FAM62A, Family with sequence similarity 62 (C2 domain containing), member A, isoform CRA_a in Homo sapiens [A0A024RB16]

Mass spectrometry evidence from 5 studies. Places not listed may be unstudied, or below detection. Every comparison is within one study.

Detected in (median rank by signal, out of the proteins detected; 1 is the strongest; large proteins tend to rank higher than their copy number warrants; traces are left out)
colon organoids  rank 160 of 3300 (1 study)
podocytes  rank 280 of 2900 (1 study)
coronary artery smooth muscle cells  rank 450 of 3600 (2 studies, 390 to 510)
neutrophils  rank 1700 of 2500 (1 study)